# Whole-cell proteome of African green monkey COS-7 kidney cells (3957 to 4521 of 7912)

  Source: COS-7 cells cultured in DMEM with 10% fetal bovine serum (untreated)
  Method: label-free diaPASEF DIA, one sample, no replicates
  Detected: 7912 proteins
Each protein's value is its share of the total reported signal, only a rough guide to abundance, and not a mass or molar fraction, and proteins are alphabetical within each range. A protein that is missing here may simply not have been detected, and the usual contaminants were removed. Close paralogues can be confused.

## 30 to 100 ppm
  CDP-diacylglycerol--inositol 3-phosphatidyltransferase (A0A0D9R1D5)
  FUN14 domain-containing protein 2 (A0A0D9R2K3)
  Aldehyde dehydrogenase (A0A0D9R8S1)
  Sperm-associated antigen 7 (A0A0D9RE86)
  glutathione transferase (A0A0D9REZ6)
  Survival motor neuron protein (A0A0D9RT05)
  Phosphatidylinositol-4,5-bisphosphate 4-phosphatase (A0A0D9RVU0)
  Serpin B6 (A0A0D9S037)
  Baculoviral IAP repeat-containing protein 5 (A0A0D9S453)
  rRNA-processing protein FCF1 homolog (A0A0D9S956)
  CA052 protein (A0A0D9SB02)
  Golgin subfamily A member 7/ERF4 domain-containing protein (A0A0D9SB04)
  RRM domain-containing protein (A0A0D9SC01)
  Ubiquitin-fold modifier-conjugating enzyme 1 (A0A0D9SDZ2)
  Alpha- and gamma-adaptin-binding protein p34 (AAGAB)
  4-aminobutyrate aminotransferase, mitochondrial (ABAT)
  Bile salt export pump (ABCB11)
  Activator of basal transcription 1 (ABT1)
  Malonate--CoA ligase ACSF3, mitochondrial (ACSF3)
  Adhesion G protein-coupled receptor L2 (ADGRL2)
  Acireductone dioxygenase (ADI1)
  RAC-alpha serine/threonine-protein kinase (AKT1)
  GDP-Man:Man(3)GlcNAc(2)-PP-Dol alpha-1,2-mannosyltransferase (ALG11)
  Ankyrin repeat domain 52 (ANKRD52)
  Methylthioribulose-1-phosphate dehydratase (APIP)
  DNA dC->dU-editing enzyme APOBEC-3G (APOBEC3G)
  DCC-interacting protein 13-beta (APPL2)
  ADP-ribosylation factor GTPase-activating protein 1 (ARFGAP1)
  ADP-ribosylation factor GTPase-activating protein 3 (ARFGAP3)
  ADP-ribosylation factor-related protein 1 (ARFRP1)
  AT-rich interaction domain 2 (ARID2)
  ADP ribosylation factor like GTPase 8A (ARL8A)
  LisH domain-containing protein ARMC9 (ARMC9)
  Armadillo repeat containing X-linked 1 (ARMCX1)
  Acid ceramidase (ASAH1)
  Activating signal cointegrator 1 complex subunit 3 (ASCC3)
  Arginyl-tRNA--protein transferase 1 (ATE1)
  Activating transcription factor 7 interacting protein (ATF7IP)
  Autophagy-related protein 9 (ATG9A)
  V-type proton ATPase subunit a (ATP6V0A2)
  Beta-1,3-glucosyltransferase (B3GLCT)
  2-oxoisovalerate dehydrogenase subunit alpha (BCKDHA)
  BCL2 like 13 (BCL2L13)
  BET1 homolog (BET1)
  Dual E2 ubiquitin-conjugating enzyme/E3 ubiquitin-protein ligase BIRC6 (BIRC6)
  Bromodomain-containing protein 2 (BRD2)
  BSD domain containing 1 (BSDC1)
  Guided entry of tail-anchored proteins factor (CAMLG)
  Calmodulin regulated spectrin associated protein 1 (CAMSAP1)
  Caspase 2 (CASP2)
  3-oxoacyl-[acyl-carrier-protein] reductase (CBR4)
  Coiled-coil domain-containing protein 115 (CCDC115)
  Coiled-coil domain containing 134 (CCDC134)
  Cyclin D1 (CCND1)
  Cyclin L1 (CCNL1)
  Cyclin Y (CCNY)
  Tumor necrosis factor receptor superfamily member 5 (CD40)
  tRNA-t(6)A37 methylthiotransferase (CDKAL1)
  CDKN2A interacting protein (CDKN2AIP)
  Centromere protein H (CENPH)
  Centromere protein U (CENPU)
  Centrosomal protein of 76 kDa (CEP76)
  Cilia and flagella associated protein 298 (CFAP298)
  Cilia- and flagella-associated protein 36 (CFAP36)
  CGG triplet repeat binding protein 1 (CGGBP1)
  Chromodomain-helicase-DNA-binding protein 7 (CHD7)
  CAP-Gly domain containing linker protein 2 (CLIP2)
  CLN6 transmembrane ER protein (CLN6)
  Carboxymethylenebutenolidase homolog (CMBL)
  C-Maf inducing protein (CMIP)
  Conserved oligomeric Golgi complex subunit 2 (COG2)
  Conserved oligomeric Golgi complex subunit 7 (COG7)
  COMM domain-containing protein 5 (COMMD5)
  Coordinator of PRMT5 and differentiation stimulator (COPRS)
  Coenzyme Q3, methyltransferase (COQ3)
  Coronin (CORO1A)
  Cytochrome c oxidase assembly protein COX11, mitochondrial (COX11)
  CREB regulated transcription coactivator 1 (CRTC1)
  non-specific serine/threonine protein kinase (CSNK1G1)
  protein-serine/threonine phosphatase (CTDSPL)
  Pre-mRNA-splicing factor CWC22 homolog (CWC22)
  CWC25 spliceosome associated protein homolog (CWC25)
  Dihydrolipoamide acetyltransferase component of pyruvate dehydrogenase complex (DBT)
  DDB1- and CUL4-associated factor 1 (DCAF1)
  DDB1 and CUL4 associated factor 8 (DCAF8)
  5'-(N(7)-methylguanosine 5'-triphospho)-[mRNA] hydrolase (DCP1A)
  Deoxycytidylate deaminase (DCTD)
  DCN1-like protein (DCUN1D4)
  DNA damage-binding protein 2 (DDB2)
  Derlin (DERL2)
  Dehydrogenase/reductase SDR family member 7B (DHRS7B)
  Distal membrane-arm assembly complex protein 2 (DMAC2)
  DnaJ homolog subfamily C member 21 (DNAJC21)
  DNL-type zinc finger (DNLZ)
  DOP1 leucine zipper like protein B (DOP1B)
  Protein DPCD (DPCD)
  Dpy-19 like 4 (DPY19L4)
  Dystrobrevin (DTNA)
  Enoyl-CoA delta isomerase 2 (ECI2)
  Eukaryotic elongation factor 2 kinase (EEF2K)
  Protein EFR3 homolog A (EFR3A)
  Elongator complex protein 4 (ELP4)
  Ephrin type-B receptor 4 (EPHB4)
  EPM2A interacting protein 1 (EPM2AIP1)
  Epidermal growth factor receptor kinase substrate 8-like protein 2 (EPS8L2)
  Ergosterol biosynthesis 28 homolog (ERG28)
  Exocyst complex component 7 (EXOC7)
  Exostosin-like 2 (EXTL2)
  FA complementation group D2 (FANCD2)
  F-box protein 17 (FBXO17)
  F-box protein 28 (FBXO28)
  F-box only protein 7 (FBXO7)
  F-box and WD repeat domain containing 11 (FBXW11)
  Ferrochelatase (FECH)
  peptidylprolyl isomerase (FKBP7)
  FAD synthase (FLAD1)
  Formin binding protein 1 (FNBP1)
  FAD-dependent oxidoreductase domain-containing protein 1 (FOXRED1)
  FRY like transcription coactivator (FRYL)
  Follistatin-related protein 1 (FSTL1)
  GRIP and coiled-coil domain containing 2 (GCC2)
  Ganglioside-induced differentiation-associated protein 1 (GDAP1)
  Ribosome-releasing factor 2, mitochondrial (GFM2)
  Glutathione hydrolase (GGT7)
  GID complex subunit 8 homolog (GID8)
  DNA replication complex GINS protein PSF1 (GINS1)
  DNA replication complex GINS protein SLD5 (GINS4)
  mRNA export factor GLE1 (GLE1)
  Bifunctional UDP-N-acetylglucosamine 2-epimerase/N-acetylmannosamine kinase (GNE)
  Glucosamine 6-phosphate N-acetyltransferase (GNPNAT1)
  Golgi phosphoprotein 3 like (GOLPH3L)
  Glycerol-3-phosphate acyltransferase 3 (GPAT3)
  Glycerol-3-phosphate dehydrogenase (GPD1L)
  Glutathione peroxidase (GPX1)
  Gasdermin D (GSDMD)
  Guanylate kinase (GUK1)
  2-hydroxyacyl-CoA lyase 1 (HACL1)
  Protein deacetylase HDAC6 (HDAC6)
  Haloacid dehalogenase-like hydrolase domain-containing protein 3 (HDHD3)
  Protein HEG homolog 1 (HEG1)
  3-hydroxyisobutyryl-CoA hydrolase (HIBCH)
  Hypoxia-inducible factor 1-alpha inhibitor (HIF1AN)
  Hexokinase-2 (HK2)
  Porphobilinogen deaminase (HMBS)
  Abasic site processing protein HMCES (HMCES)
  SWI/SNF-related matrix-associated actin-dependent regulator of chromatin subfamily E member 1-related (HMG20B)
  Homeobox protein Hox-C10 (HOXD9)
  Putative hydroxypyruvate isomerase (HYI)
  Interferon induced protein 35 (IFI35)
  Intraflagellar transport 52 (IFT52)
  Integrator complex subunit 2 (INTS2)
  Interleukin-1 receptor-associated kinase 4 (IRAK4)
  Ubiquitin-like protein ISG15 (ISG15)
  Pre-mRNA-splicing factor ISY1 homolog (ISY1)
  Transcription factor Jun (JUN)
  Histone acetyltransferase (KAT7)
  Lysine-specific demethylase 4A (KDM4A)
  Lysine-specific demethylase 5A (KDM5A)
  Kinase D-interacting substrate of 220 kDa (KIDINS220)
  Protein KRI1 homolog (KRI1)
  Leucine carboxyl methyltransferase 1 (LCMT1)
  Lipid droplet-associated hydrolase (LDAH)
  Galectin-3-binding protein (LGALS3BP)
  Lectin, mannose binding 2 like (LMAN2L)
  Lysophospholipid acyltransferase 5 (LPCAT3)
  LPS responsive beige-like anchor protein (LRBA)
  Leucine-rich repeat-containing protein 41 (LRRC41)
  Macoilin (MACO1)
  E3 ubiquitin-protein transferase MAEA (MAEA)
  Transcription factor MafG (MAFG)
  Meiosis regulator and mRNA stability factor 1 (MARF1)
  Acyl-coenzyme A thioesterase MBLAC2 (MBLAC2)
  MCL1 apoptosis regulator, BCL2 family member (MCL1)
  Male-enhanced antigen 1 (MEA1)
  Menin (MEN1)
  Milk fat globule EGF and factor V/VIII domain containing (MFGE8)
  Mitofusin 2 (MFN2)
  Alpha-1,6-mannosyl-glycoprotein 2-beta-N-acetylglucosaminyltransferase (MGAT2)
  E3 ubiquitin-protein ligase (MGRN1)
  GATOR2 complex protein MIOS (MIOS)
  Mixed lineage kinase domain-like protein (MLKL)
  MMS19 nucleotide excision repair protein (MMS19)
  MOB kinase activator 3A (MOB3A)
  DNA-3-methyladenine glycosylase (MPG)
  Mitochondrial peptide methionine sulfoxide reductase (MSRA)
  Transcription termination factor 3, mitochondrial (MTERF3)
  Myotubularin-related protein 9 (MTMR9)
  Myosin heavy chain 3 (MYH3)
  NAD kinase 2, mitochondrial (NADK2)
  asparagine--tRNA ligase (NARS2)
  Natural killer cell cytotoxicity receptor 3 ligand 1 (NCR3LG1)
  NudE neurodevelopment protein 1 (NDE1)
  Neuroguidin (NGDN)
  Glycylpeptide N-tetradecanoyltransferase (NMT2)
  Neurogenic locus notch homolog protein 2 (NOTCH2)
  Non-structural maintenance of chromosomes element 4 (NSMCE4A)
  5', 3'-nucleotidase, cytosolic (NT5C)
  NUBP iron-sulfur cluster assembly factor 1, cytosolic (NUBP1)
  Nuclear casein kinase and cyclin dependent kinase substrate 1 (NUCKS1)
  diphosphoinositol-polyphosphate diphosphatase (NUDT3)
  ADP-ribose glycohydrolase OARD1 (OARD1)
  Occludin (OCLN)
  Prolyl 3-hydroxylase OGFOD1 (OGFOD1)
  Origin recognition complex subunit 4 (ORC4)
  Poly [ADP-ribose] polymerase (PARP2)
  Prenylcysteine oxidase 1 like (PCYOX1L)
  Ethanolamine-phosphate cytidylyltransferase (PCYT2)
  Protein-serine/threonine kinase (PDK3)
  3-phosphoinositide-dependent protein kinase 1 (PDPK1)
  PDZ domain-containing protein 11 (PDZD11)
  Peroxisomal trans-2-enoyl-CoA reductase (PECR)
  Geranylgeranyl transferase type-1 subunit beta (PGGT1B)
  Peptidyl-prolyl cis-trans isomerase (PIN1)
  Phosphatidylinositol 5-phosphate 4-kinase type-2 alpha (PIP4K2A)
  Serine/threonine-protein kinase N1 (PKN1)
  Phosphoinositide phospholipase C (PLCD1)
  Phosphoinositide phospholipase C (PLCD3)
  1-phosphatidylinositol 4,5-bisphosphate phosphodiesterase gamma (PLCG2)
  Phosphoinositide phospholipase C (PLCL2)
  POU domain protein (POU2F1)
  PPFIA binding protein 1 (PPFIBP1)
  Protein phosphatase 1F (PPM1F)
  Protein phosphatase 1 regulatory subunit 21 (PPP1R21)
  Protein phosphatase 1 regulatory subunit 9B (PPP1R9B)
  Peptidylprolyl isomerase domain and WD repeat-containing protein 1 (PPWD1)
  Protein kinase C delta type (PRKCD)
  Serine/threonine-protein kinase (PRKD2)
  PRKR interacting protein 1 (PRKRIP1)
  Pre-mRNA processing factor 39 (PRPF39)
  Proline rich 12 (PRR12)
  Proline rich coiled-coil 2B (PRRC2B)
  Exopolyphosphatase PRUNE1 (PRUNE1)
  Tyrosine-protein phosphatase non-receptor type 12 (PTPN12)
  peptidyl-tRNA hydrolase (PTRHD1)
  Rab GTPase-binding effector protein 1 (RABEP1)
  Geranylgeranyl transferase type-2 subunit alpha (RABGGTA)
  RAD51 associated protein 1 (RAD51AP1)
  DNA repair protein RAD51 homolog 3 (RAD51C)
  Ras GTPase-activating protein 1 (RASA1)
  RNA binding motif single stranded interacting protein 2 (RBMS2)
  Mitochondrial Rho GTPase (RHOT2)
  Regulator of MON1-CCZ1 complex (RMC1)
  E3 ubiquitin-protein ligase RING2 (RNF2)
  Ring finger protein 31 (RNF31)
  Rho-associated protein kinase (ROCK1)
  RNA polymerase II associated protein 1 (RPAP1)
  Ribosomal protein S6 kinase beta-2 (RPS6KB2)
  RNA pseudouridine synthase D3 (RPUSD3)
  SR-related CTD associated factor 1 (SCAF1)
  SEC61 translocon subunit alpha 2 (SEC61A2)
  [histone H3]-lysine(4) N-methyltransferase (SETD1A)
  Leucine-rich repeat protein SHOC-2 (SHOC2)
  NAD-dependent protein deacylase sirtuin-6 (SIRT6)
  Mitochondrial glutamate carrier 1 (SLC25A22)
  Solute carrier family 38 member 1 (SLC38A1)
  Solute carrier family 38 member 10 (SLC38A10)
  Solute carrier family 39 member 10 (SLC39A10)
  Anion exchange protein (SLC4A4)
  Mothers against decapentaplegic homolog (SMAD4)
  Smad nuclear interacting protein 1 (SNIP1)
  Alpha-1-syntrophin (SNTA1)
  Syntrophin beta 2 (SNTB2)
  Sorting nexin-24 (SNX24)
  Sperm antigen with calponin homology and coiled-coil domains 1 like (SPECC1L)
  Mitochondrial inner membrane m-AAA protease component paraplegin (SPG7)
  Steroid receptor RNA activator 1 (SRA1)
  Signal transducing adaptor molecule 2 (STAM2)
  Serine/threonine-protein kinase 4 (STK4)
  Syntaxin-17 (STX17)
  Syntaxin-3 (STX3)
  Syntaxin-binding protein 6 (STXBP6)
  SURF1-like protein (SURF1)
  Small VCP interacting protein (SVIP)
  Synaptotagmin (SYT1)
  Transcription initiation factor TFIID subunit 2 (TAF2)
  Tudor and KH domain-containing protein (TDRKH)
  Telomeric repeat-binding factor (TERF2)
  Mitochondrial import inner membrane translocase subunit TIM17 (TIMM17B)
  Metalloproteinase inhibitor 1 (TIMP1)
  Transmembrane p24 trafficking protein 3 (TMED3)
  Transmembrane protein 185B (TMEM185B)
  Tumor necrosis factor receptor superfamily member 12A (TNFRSF12A)
  Tonsoku-like protein (TONSL)
  Tumor protein p53-inducible protein 11 (TP53I11)
  Trafficking protein particle complex subunit 6B (TRAPPC6B)
  E3 ubiquitin-protein ligase TRIM32 (TRIM32)
  TRMT1-like protein (TRMT1L)
  Trophinin associated protein (TROAP)
  Tetraspanin (TSPAN6)
  U5 small nuclear ribonucleoprotein TSSC4 (TSSC4)
  Tetratricopeptide repeat domain 13 (TTC13)
  TELO2-interacting protein 1 homolog (TTI1)
  Dual specificity protein kinase TTK (TTK)
  Tubulin--tyrosine ligase (TTL)
  Tubulin beta chain (TUBB1)
  Ubiquitin-conjugating enzyme E2 J1 (UBE2J1)
  E2 ubiquitin-conjugating enzyme (UBE2R2)
  Ubiquitin-conjugating enzyme E2 Z (UBE2Z)
  Ubiquitin-protein ligase E3C (UBE3C)
  Ubiquitin conjugation factor E4 (UBE4B)
  UEV and lactate/malate dehyrogenase domains (UEVLD)
  UPF3B regulator of nonsense mediated mRNA decay (UPF3B)
  Ubiquitin carboxyl-terminal hydrolase 48 (USP48)
  Protein VAC14 homolog (VAC14)
  Spermatogenesis-defective protein 39 homolog (VIPAS39)
  Vir like m6A methyltransferase associated (VIRMA)
  Vacuolar protein sorting-associated protein 26C (VPS26C)
  Vacuolar protein-sorting-associated protein 36 (VPS36)
  Vesicle transport through interaction with t-SNAREs homolog 1A (VTI1A)
  Tryptophan--tRNA ligase, mitochondrial (WARS2)
  WD repeat-containing protein 13 (WDR13)
  WD repeat domain 4 (WDR4)
  WD repeat-containing protein 55 (WDR55)
  WD repeat domain phosphoinositide-interacting protein 2 (WIPI2)
  DNA repair protein XRCC4 (XRCC4)
  Splicing factor YJU2 (YJU2)
  3'-5' RNA helicase YTHDC2 (YTHDC2)
  Zinc finger CCCH-type containing 13 (ZC3H13)
  Zinc finger CCCH-type containing 7A (ZC3H7A)
  Zinc finger MIZ-type containing 1 (ZMIZ1)
  Zinc finger protein 668 (ZNF668)
  Box C/D snoRNA protein 1 (ZNHIT6)

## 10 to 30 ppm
  Cyclin-dependent kinases regulatory subunit (A0A0D9R4P8)
  Thrombospondin-like N-terminal domain-containing protein (A0A0D9R541)
  Ig-like domain-containing protein (A0A0D9R7Z2)
  Calcyphosin (A0A0D9RBN3)
  CCDC144C-like coiled-coil domain-containing protein (A0A0D9RFQ1)
  NADP-dependent oxidoreductase domain-containing protein (A0A0D9RN97)
  3-oxoacid CoA-transferase 1 (A0A0D9RW73)
  RAS p21 protein activator 4 (A0A0D9RZS4)
  Rab5 GDP/GTP exchange factor (A0A0D9S0A4)
  Medium-chain acyl-CoA ligase ACSF2, mitochondrial (ACSF2)
  ADP-ribosylhydrolase ARH1 (ADPRH)
  Adenylate kinase isoenzyme 6 (AK6)
  A-kinase anchoring protein 9 (AKAP9)
  Delta-aminolevulinic acid dehydratase (ALAD)
  E3 ubiquitin-protein ligase AMFR (AMFR)
  Anaphase-promoting complex subunit 10 (ANAPC10)
  Amyloid beta precursor protein binding family B member 2 (APBB2)
  ADP ribosylation factor guanine nucleotide exchange factor 1 (ARFGEF1)
  Rho GTPase-activating protein 35 (ARHGAP35)
  Rho guanine nucleotide exchange factor 25 (ARHGEF25)
  E3 ubiquitin-protein ligase ARIH1 (ARIH1)
  Sugar phosphate phosphatase (ARMT1)
  Arrestin domain-containing protein 1 (ARRDC1)
  ArfGAP with SH3 domain, ankyrin repeat and PH domain 1 (ASAP1)
  Tether containing UBX domain for GLUT4 (ASPSCR1)
  Autophagy related 2A (ATG2A)
  Polyamine-transporting ATPase 13A3 (ATP13A3)
  Calcium-transporting ATPase (ATP2C1)
  BAG family molecular chaperone regulator 1 (BAG1)
  Dehydrogenase/reductase SDR family member 6 (BDH2)
  BEN domain containing 3 (BEND3)
  BET1-like protein (BET1L)
  Biogenesis of lysosome-related organelles complex 1 subunit 6 (BLOC1S6)
  Bromodomain and WD repeat-containing protein 1 (BRWD1)
  RING-type E3 ubiquitin transferase (BTN2A1)
  BUD13 homolog (BUD13)
  Chromosome 19 open reading frame 47 (C19orf47)
  Caspase recruitment domain-containing protein 19 (CARD19)
  ATP-dependent (S)-NAD(P)H-hydrate dehydratase (CARKD)
  Caspase-8 (CASP8)
  Coiled-coil and C2 domain-containing protein 1B (CC2D1B)
  Coiled-coil domain-containing protein 25 (CCDC25)
  Coiled-coil domain containing 71 like (CCDC71L)
  Coiled-coil domain containing 88A (CCDC88A)
  Coiled-coil domain containing 97 (CCDC97)
  Cyclin-T1 (CCNT1)
  CD320 molecule (CD320)
  CDC42 effector protein 1 (CDC42EP1)
  Cell division control protein (CDC6)
  Chromodomain Y like (CDYL)
  CCAAT/enhancer-binding protein (CEBPB)
  DNA helicase (CHD3)
  Charged multivesicular body protein 7 (CHMP7)
  Inhibitor of nuclear factor kappa-B kinase subunit alpha (CHUK)
  Cytosolic iron-sulfur assembly component 3 (CIAO3)
  Claudin (CLDN4)
  Calsyntenin-1 (CLSTN1)
  CCR4-NOT transcription complex subunit 2 (CNOT2)
  Component of oligomeric golgi complex 5 (COG5)
  COMM domain containing 10 (COMMD10)
  COMM domain containing 9 (COMMD9)
  Atypical kinase COQ8A, mitochondrial (COQ8A)
  Coenzyme Q8B (COQ8B)
  Cytochrome c oxidase assembly homolog COX15 (COX15)
  Cytokine receptor-like factor 3 (CRLF3)
  Cytoplasmic tRNA 2-thiolation protein 1 (CTU1)
  Cytoplasmic FMR1-interacting protein (CYFIP2)
  CXXC motif containing zinc binding protein (CZIB)
  Death-associated protein kinase 1 (DAPK1)
  Lariat debranching enzyme (DBR1)
  Dephospho-CoA kinase domain-containing protein (DCAKD)
  Discoidin, CUB and LCCL domain-containing protein 2 (DCBLD2)
  DEP domain containing 7 (DEPDC7)
  Disco interacting protein 2 homolog A (DIP2A)
  DNA replication ATP-dependent helicase/nuclease DNA2 (DNA2)
  Dpy-19 like C-mannosyltransferase 1 (DPY19L1)
  Dystrobrevin binding protein 1 (DTNBP1)
  Extracellular matrix protein 1 (ECM1)
  Evolutionarily conserved signaling intermediate in Toll pathway, mitochondrial (ECSIT)
  EEF1A lysine methyltransferase 1 (EEF1AKMT1)
  E74 like ETS transcription factor 1 (ELF1)
  ER membrane protein complex subunit 10 (EMC10)
  Endoglin (ENG)
  EGF domain-specific O-linked N-acetylglucosamine transferase (EOGT)
  DNA excision repair protein ERCC-6 (ERCC6)
  Endoplasmic reticulum-Golgi intermediate compartment protein (ERGIC2)
  Exocyst complex component 8 (EXOC8)
  Fas apoptotic inhibitory molecule 1 (FAIM)
  Family with sequence similarity 107 member B (FAM107B)
  Protein FAM136A (FAM136A)
  Family with sequence similarity 83 member D (FAM83D)
  Fidgetin-like protein 1 (FIGNL1)
  Forkhead box K2 (FOXK2)
  Gigaxonin (GAN)
  Glycerophosphodiester phosphodiesterase 1 (GDE1)
  Guided entry of tail-anchored proteins factor 1 (GET1)
  Alpha-galactosidase (GLA)
  Glycosyltransferase 8 domain-containing protein 1 (GLT8D1)
  Glucocorticoid modulatory element binding protein 2 (GMEB2)
  Guanine nucleotide-binding protein G(z) subunit alpha (GNAZ)
  Golgin A3 (GOLGA3)
  G-patch domain containing 1 (GPATCH1)
  G protein-coupled receptor 108 (GPR108)
  G-protein-signaling modulator 1 (GPSM1)
  glycogenin glucosyltransferase (GYG1)
  HAUS augmin like complex subunit 6 (HAUS6)
  HCLS1-associated protein X-1 (HAX1)
  Heat shock transcription factor 1 (HSF1)
  Integrator complex subunit 6 (INTS6)
  Importin 11 (IPO11)
  Interferon regulatory factor 2 binding protein 2 (IRF2BP2)
  Iron-sulfur cluster assembly enzyme ISCU (ISCU)
  ITPR interacting domain containing 2 (ITPRID2)
  Lysine-specific demethylase 4B (KDM4B)
  plus-end-directed kinesin ATPase (KIF1B)
  Kinesin associated protein 3 (KIFAP3)
  Kynurenine--oxoglutarate transaminase 1 (KYAT1)
  Galectin (LGALSL)
  Lin-9 DREAM MuvB core complex component (LIN9)
  Leucine rich repeats and calponin homology domain containing 1 (LRCH1)
  MAF bZIP transcription factor K (MAFK)
  Alpha-mannosidase (MAN2B1)
  Mitogen-activated protein kinase kinase kinase kinase (MAP4K5)
  Microtubule-associated protein RP/EB family member 2 (MAPRE2)
  Methionine--tRNA ligase, mitochondrial (MARS2)
  Mitochondrial calcium uniporter regulator 1 (MCUR1)
  Mediator of RNA polymerase II transcription subunit 10 (MED10)
  Mediator of RNA polymerase II transcription subunit 23 (MED23)
  N(6)-adenosine-methyltransferase non-catalytic subunit METTL14 (METTL14)
  Microfibril-associated glycoprotein 3 (MFAP3)
  Alpha-1,3-mannosyl-glycoprotein 2-beta-N-acetylglucosaminyltransferase (MGAT1)
  E3 ubiquitin-protein ligase MIB1 (MIB1)
  MPV17 mitochondrial inner membrane protein like 2 (MPV17L2)
  Morf4 family associated protein 1 (MRFAP1)
  Large ribosomal subunit protein mL48 (MRPL48)
  Methionyl-tRNA formyltransferase, mitochondrial (MTFMT)
  Mitochondrial fission process protein 1 (MTFP1)
  5-taurinomethyluridine-[tRNA] synthase subunit MTO1, mitochondrial (MTO1)
  Mevalonate kinase (MVK)
  Neural cell adhesion molecule 1 (NCAM1)
  Neurochondrin (NCDN)
  Complex I intermediate-associated protein 30, mitochondrial (NDUFAF1)
  Arginine-hydroxylase NDUFAF5, mitochondrial (NDUFAF5)
  NADH dehydrogenase [ubiquinone] 1 beta subcomplex subunit 6 (NDUFB6)
  NADH dehydrogenase [ubiquinone] 1 beta subcomplex subunit 7 (NDUFB7)
  NFU1 iron-sulfur cluster scaffold homolog, mitochondrial (NFU1)
  Nucleolar protein 8 (NOL8)
  NSE3 homolog, SMC5-SMC6 complex component (NSMCE3)
  28S rRNA (cytosine-C(5))-methyltransferase (NSUN5)
  Nucleoporin NUP42 (NUP42)
  N-glycosylase/DNA lyase (OGG1)
  Metalloendopeptidase OMA1, mitochondrial (OMA1)
  Oxysterol-binding protein (OSBPL9)
  OTU domain-containing protein 7B (OTUD7B)
  Endoplasmic reticulum protein SC65 (P3H4)
  poly(ADP-ribose) glycohydrolase (PARG)
  Poly(A)-specific ribonuclease PARN (PARN)
  Poly(rC)-binding protein 4 (PCBP4)
  Phosphodiesterase (PDE4D)
  p53 and DNA damage-regulated protein 1 (PDRG1)
  PET100 cytochrome c oxidase chaperone (PET100)
  Peroxisomal membrane protein PEX13 (PEX13)
  6-phosphofructo-2-kinase/fructose-2,6-biphosphatase 3 (PFKFB3)
  Phosphorylase kinase catalytic subunit gamma 2 (PHKG2)
  Phosphatidylserine decarboxylase proenzyme, mitochondrial (PISD)
  PITH domain-containing protein 1 (PITHD1)
  Protein O-glucosyltransferase 3 (POGLUT3)
  DNA polymerase subunit gamma-2 (POLG2)
  DNA-directed RNA polymerase II subunit GRINL1A (POLR2M)
  DNA-directed RNA polymerase subunit beta (POLR3B)
  RING-type E3 ubiquitin-protein ligase PPIL2 (PPIL2)
  Protein kinase AMP-activated non-catalytic subunit gamma 2 (PRKAG2)
  Proline rich 14 (PRR14)
  15-oxoprostaglandin 13-reductase (PTGR3)
  Rab9 effector protein with kelch motifs (RABEPK)
  CRK SH3-binding GNRP (RAPGEF1)
  RAS protein activator like 2 (RASAL2)
  Receptor expression-enhancing protein (REEP4)
  DNA-binding protein REPIN1 (REPIN1)
  Reticulophagy regulator family member 2 (RETREG2)
  Required for meiotic nuclear division 1 homolog (RMND1)
  E3 ubiquitin-protein ligase RNF114 (RNF114)
  Remodeling and spacing factor 1 (RSF1)
  RWD domain-containing protein 1 (RWDD1)
  Protein SCAI (SCAI)
  Selenocysteine lyase (SCLY)
  Succinate dehydrogenase assembly factor 2, mitochondrial (SDHAF2)
  SEC24 homolog D, COPII coat complex component (SEC24D)
  Selenoprotein T (SELENOT)
  Serine incorporator 3 (SERINC3)
  Histone-lysine N-methyltransferase SETD2 (SETD2)
  N-sulfoglucosamine sulfohydrolase (SGSH)
  Apoptosis regulatory protein Siva (SIVA1)
  Spindle and kinetochore associated complex subunit 3 (SKA3)
  Mitochondrial outer membrane protein SLC25A46 (SLC25A46)
  Solute carrier family 35 member F6 (SLC35F6)
  Choline transporter-like protein (SLC44A1)
  Solute carrier family 49 member 4 (SLC49A4)
  Anion exchange protein (SLC4A10)
  Essential MCU regulator, mitochondrial (SMDT1)
  Serine/threonine-protein kinase ATR (SMG1)
  Spermatogenesis associated serine rich 2 (SPATS2)
  Signal transducer and activator of transcription (STAT4)
  Signal transducer and activator of transcription (STAT6)
  Double-stranded RNA-binding protein Staufen homolog 2 (STAU2)
  Syntaxin-18 (STX18)
  Syntaxin-4 (STX4)
  Suppressor of fused homolog (SUFU)
  Synaptojanin-2-binding protein (SYNJ2BP)
  Transforming acidic coiled-coil containing protein 3 (TACC3)
  TAF6-like RNA polymerase II p300/CBP-associated factor-associated factor 65 kDa subunit 6L (TAF6L)
  TBC1 domain family member 1 (TBC1D1)
  TBC1 domain family member 10A (TBC1D10A)
  TBC1 domain family member 22A (TBC1D22A)
  Transcription factor (TFDP1)
  Mitochondrial import inner membrane translocase subunit (TIMM10)
  TATA element modulatory factor 1 (TMF1)
  Thiol methyltransferase 1A (TMT1A)
  Tensin-1 (TNS1)
  Target of myb1 like 1 membrane trafficking protein (TOM1L1)
  Mitochondrial import receptor subunit TOM22 homolog (TOMM22)
  DNA topoisomerase (TOP3A)
  DNA topoisomerase 2-binding protein 1 (TOPBP1)
  Trophoblast glycoprotein (TPBG)
  TPD52 like 1 (TPD52L1)
  Trafficking protein particle complex subunit 11 (TRAPPC11)
  Trafficking protein particle complex subunit 2-like protein (TRAPPC2L)
  Gamma-tubulin complex component (TUBGCP4)
  Tumor suppressor candidate 3 (TUSC3)
  E2 ubiquitin-conjugating enzyme (UBE2L6)
  ubiquitinyl hydrolase 1 (USP24)
  Vacuolar protein sorting-associated protein 33A (VPS33A)
  Vacuolar protein sorting-associated protein 33B (VPS33B)
  WASH complex subunit 3 (WASHC3)
  Telomerase Cajal body protein 1 (WRAP53)
  Exportin-4 (XPO4)
  YY1 associated factor 2 (YAF2)
  Transcriptional coactivator YAP1 (YAP1)
  Zinc finger and BTB domain containing 9 (ZBTB9)
  Palmitoyltransferase (ZDHHC5)
  Zinc finger MYND-type containing 8 (ZMYND8)
  Zinc finger protein 185 with LIM domain (ZNF185)
  Zinc finger protein 362 (ZNF362)